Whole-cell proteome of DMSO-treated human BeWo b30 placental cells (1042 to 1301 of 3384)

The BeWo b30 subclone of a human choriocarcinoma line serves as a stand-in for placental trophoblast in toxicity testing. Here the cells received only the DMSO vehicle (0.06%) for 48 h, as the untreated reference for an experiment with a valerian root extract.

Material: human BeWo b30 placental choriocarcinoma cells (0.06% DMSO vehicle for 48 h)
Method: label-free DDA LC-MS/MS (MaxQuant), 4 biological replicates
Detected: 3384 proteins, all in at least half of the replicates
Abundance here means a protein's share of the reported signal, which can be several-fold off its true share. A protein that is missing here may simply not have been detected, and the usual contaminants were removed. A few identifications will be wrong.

Rank	Gene	Protein id	Share (ppm)
1042	ILF2	Q12905	110
1043	PDCD6	O75340	110
1044	UQCRH	P07919	110
1045	CLTC	Q00610	110
1046	MSX2	P35548	110
1047	CD2BP2	O95400	110
1048	ARFIP1	P53367	100
1049	MRPL54	Q6P161	100
1050	ITGA5	P08648	100
1051	ACY1	Q03154	100
1052	RPN1	P04843	100
1053	HNRNPH2	P55795	100
1054	RNF181	Q9P0P0	100
1055	PPP6R3	Q5H9R7	100
1056	HLA-A	P04439	100
1057	PDXDC1	Q6P996	100
1058	BAX	Q07812	100
1059	GID8	Q9NWU2	100
1060	DNAJB1	P25685	100
1061	OXSR1	O95747	100
1062	ANXA7	P20073	100
1063	RPL23A	P62750	100
1064	PDLIM5	Q96HC4	100
1065	NOPCHAP1	Q8N5I9	100
1066	C1orf198	Q9H425	100
1067	HIBADH	P31937	100
1068	RPL10A	P62906	100
1069	ITGAV	P06756	100
1070	NFATC2IP	Q8NCF5	100
1071	RWDD1	Q9H446	100
1072	RUFY1	Q96T51	100
1073	CHD4	Q14839	100
1074	UBFD1	O14562	100
1075	KPNA4	O00629	100
1076	FAM136A	Q96C01	100
1077	C11orf54	Q9H0W9	100
1078	MRPL49	Q13405	100
1079	RBM10	P98175	100
1080	MRPL41	Q8IXM3	100
1081	KMT2C	Q8NEZ4	100
1082	PPP1R14B	Q96C90	100
1083	MRPL17	Q9NRX2	100
1084	JUP	P14923	99
1085	SNX6	Q9UNH7	99
1086	AHCY	P23526	99
1087	RPL29	P47914	99
1088	IGF2R	P11717	99
1089	SPAG7	O75391	99
1090	PFDN5	Q99471	98
1091	PRRC2B	Q5JSZ5	98
1092	WDR1	O75083	98
1093	TRAPPC3	O43617	98
1094	NAPA	P54920	98
1095	NCK2	O43639	97
1096	DPY30	Q9C005	97
1097	IPO4	Q8TEX9	97
1098	CCT7	Q99832	97
1099	PWP1	Q13610	97
1100	DYNC1LI1	Q9Y6G9	97
1101	SUGP1	Q8IWZ8	97
1102	VTA1	Q9NP79	97
1103	PDCL3	Q9H2J4	97
1104	EPB41L2	O43491	97
1105	ZNF638	Q14966	97
1106	LAMTOR1	Q6IAA8	96
1107	CNPY3	Q9BT09	96
1108	SDF4	Q9BRK5	96
1109	RBM14	Q96PK6	96
1110	BAZ1B	Q9UIG0	95
1111	DIDO1	Q9BTC0	95
1112	UBQLN4	Q9NRR5	94
1113	ALDH1B1	P30837	94
1114	PAK1	Q13153	94
1115	RPS13	P62277	93
1116	SEC31A	O94979	93
1117	ACAT1	P24752	93
1118	GSPT2	Q8IYD1	93
1119	NDUFAF2	Q8N183	93
1120	NDUFS4	O43181	92
1121	SULT1A4	P0DMN0	92
1122	MRPS16	Q9Y3D3	92
1123	NAGK	Q9UJ70	92
1124	RAB1A	P62820	92
1125	TARDBP	Q13148	91
1126	EXOSC6	Q5RKV6	91
1127	NUBP1	P53384	91
1128	FKBP10	Q96AY3	91
1129	IDH3A	P50213	91
1130	TMF1	P82094	91
1131	TPD52L1	Q16890	91
1132	WASHC2A	Q641Q2	90
1133	PLPBP	O94903	90
1134	CTSB	P07858	90
1135	PPIL4	Q8WUA2	90
1136	NUDT9	Q9BW91	90
1137	PPM1B	O75688	90
1138	PRPF4	O43172	90
1139	RPS18	P62269	90
1140	SND1	Q7KZF4	90
1141	PSME2	Q9UL46	89
1142	UBQLN2	Q9UHD9	89
1143	EML4	Q9HC35	89
1144	ARHGAP1	Q07960	89
1145	CPVL	Q9H3G5	89
1146	YLPM1	P49750	89
1147	CDCA3	Q99618	89
1148	CTNNB1	P35222	88
1149	PPA2	Q9H2U2	88
1150	AKAP8	O43823	88
1151	LRRC1	Q9BTT6	88
1152	TRIR	Q9BQ61	88
1153	PSMD10	O75832	88
1154	EMC7	Q9NPA0	88
1155	TACSTD2	P09758	88
1156	CNN1	P51911	87
1157	ISCA2	Q86U28	87
1158	MAPK1IP1L	Q8NDC0	87
1159	NUP58	Q9BVL2	87
1160	SAP30BP	Q9UHR5	87
1161	PPP2CB	P62714	87
1162	GOLM1	Q8NBJ4	86
1163	MRPL58	Q14197	86
1164	RSU1	Q15404	86
1165	CROCC	Q5TZA2	86
1166	EPS8L1	Q8TE68	86
1167	GET3	O43681	86
1168	ILK	Q13418	86
1169	TP53BP1	Q12888	86
1170	CKS2	P33552	86
1171	TRIP10	Q15642	86
1172	UBE2G1	P62253	86
1173	IWS1	Q96ST2	85
1174	RPRD2	Q5VT52	85
1175	CCAR1	Q8IX12	85
1176	MRPS22	P82650	85
1177	NOP56	O00567	85
1178	EIF3B	P55884	85
1179	CRK	P46108	85
1180	CASP8	Q14790	84
1181	GOLPH3	Q9H4A6	84
1182	TIAL1	Q01085	84
1183	RPL6	Q02878	84
1184	PPIE	Q9UNP9	84
1185	STRN	O43815	84
1186	RBM42	Q9BTD8	84
1187	BCAT1	P54687	84
1188	ISY1	Q9ULR0	83
1189	MRPS31	Q92665	83
1190	SREK1	Q8WXA9	83
1191	DHFR	P00374	83
1192	TRAP1	Q12931	83
1193	IGBP1	P78318	83
1194	ALDOC	P09972	83
1195	PDHA1	P08559	83
1196	PPIL1	Q9Y3C6	82
1197	SPC24	Q8NBT2	82
1198	RAE1	P78406	82
1199	VTI1B	Q9UEU0	82
1200	ANXA6	P08133	82
1201	TRIM33	Q9UPN9	81
1202	POLR1C	O15160	81
1203	H1-0	P07305	81
1204	UROD	P06132	81
1205	DLGAP5	Q15398	81
1206	RP2	O75695	81
1207	ATP6V1G1	O75348	81
1208	PSMD1	Q99460	81
1209	SLC1A5	Q15758	81
1210	GRHL1	Q9NZI5	81
1211	CBFB	Q13951	80
1212	TRIP6	Q15654	80
1213	NECTIN4	Q96NY8	80
1214	SCOC	Q9UIL1	80
1215	BCL2L13	Q9BXK5	80
1216	ZC3HAV1	Q7Z2W4	80
1217	MRGBP	Q9NV56	80
1218	CLPX	O76031	80
1219	MRPL46	Q9H2W6	79
1220	GTF2I	P78347	79
1221	AKAP12	Q02952	79
1222	GOT2	P00505	79
1223	CDC42EP4	Q9H3Q1	79
1224	PTPN11	Q06124	79
1225	RALY	Q9UKM9	78
1226	SCAF4	O95104	78
1227	ARCN1	P48444	78
1228	ABCF1	Q8NE71	78
1229	SLC25A24	Q6NUK1	78
1230	PMM2	O15305	78
1231	TTLL12	Q14166	78
1232	SLAIN2	Q9P270	78
1233	MRPL52	Q86TS9	78
1234	PBDC1	Q9BVG4	78
1235	ESF1	Q9H501	78
1236	SPECC1	Q5M775	78
1237	CRTAP	O75718	77
1238	MMTAG2	Q9BU76	77
1239	LEO1	Q8WVC0	77
1240	WASF2	Q9Y6W5	76
1241	ETFB	P38117	76
1242	PCM1	Q15154	76
1243	CSE1L	P55060	76
1244	GRIPAP1	Q4V328	76
1245	RBM26	Q5T8P6	76
1246	TFEB	P19484	76
1247	COX7A2	P14406	76
1248	PLRG1	O43660	76
1249	DDAH2	O95865	76
1250	VASP	P50552	76
1251	EPB41L3	Q9Y2J2	76
1252	APEH	P13798	75
1253	SLC16A1	P53985	75
1254	BAIAP2L1	Q9UHR4	75
1255	RPS26	P62854	75
1256	PSMA4	P25789	75
1257	AIP	O00170	75
1258	RBMS1	P29558	75
1259	RNF114	Q9Y508	75
1260	ZC3H4	Q9UPT8	75
1261	RPL10	P27635	74
1262	DNAJA3	Q96EY1	74
1263	MAN2B1	O00754	74
1264	POLR1D	P0DPB6	74
1265	EFHD1	Q9BUP0	74
1266	CDCA8	Q53HL2	74
1267	DAB2	P98082	73
1268	CHMP5	Q9NZZ3	73
1269	BCL9L	Q86UU0	73
1270	DDI2	Q5TDH0	73
1271	GATC	O43716	73
1272	THUMPD1	Q9NXG2	73
1273	PSMB2	P49721	73
1274	MRPL1	Q9BYD6	73
1275	RPS8	P62241	73
1276	LYAR	Q9NX58	73
1277	QPRT	Q15274	72
1278	SF3B3	Q15393	72
1279	SRP19	P09132	72
1280	MRPL38	Q96DV4	72
1281	UGDH	O60701	72
1282	CHCHD4	Q8N4Q1	72
1283	NUP43	Q8NFH3	72
1284	DDOST	P39656	72
1285	RBM19	Q9Y4C8	72
1286	RPS4X	P62701	71
1287	CCDC86	Q9H6F5	71
1288	AAMP	Q13685	71
1289	TARS1	P26639	71
1290	TNPO1	Q92973	71
1291	PRCC	Q92733	71
1292	CTSZ	Q9UBR2	71
1293	MAT2A	P31153	71
1294	POLDIP3	Q9BY77	70
1295	SPART	Q8N0X7	70
1296	SF3B6	Q9Y3B4	70
1297	PEPD	P12955	70
1298	MAGOH	P61326	70
1299	RPS3	P23396	70
1300	ANKHD1	Q8IWZ3	70
1301	CCS	O14618	70